**Homo sapiens PPARGC1A (Peroxisome proliferator-activated receptor gamma coactivator 1-alpha)**

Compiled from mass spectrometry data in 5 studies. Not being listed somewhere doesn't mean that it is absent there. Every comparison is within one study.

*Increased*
gefitinib (48 h) vs untreated, both with BCL6 siRNA — human A431 epidermoid carcinoma cells — 1.4x (n=3)

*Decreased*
COVID-19 patients vs healthy controls — high-abundance-protein-depleted serum from adult humans — 1.8x (n=7)
IFN-γ (24 h) vs no IFN-γ, both with PTP4A1 siRNA — human NCI-H1944 lung adenocarcinoma cells — 1.8x (n=3)

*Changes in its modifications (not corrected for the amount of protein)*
S266 phosphorylation (Q9UBK2): 10% serum (10 min) vs untreated — human ML-1 cells — 2.4x lower (n=4)
S579 phosphorylation (Q9UBK2): MRTX1257 (72 h) vs DMSO — human SW837 colorectal cancer cells — 2.2x higher (n=4)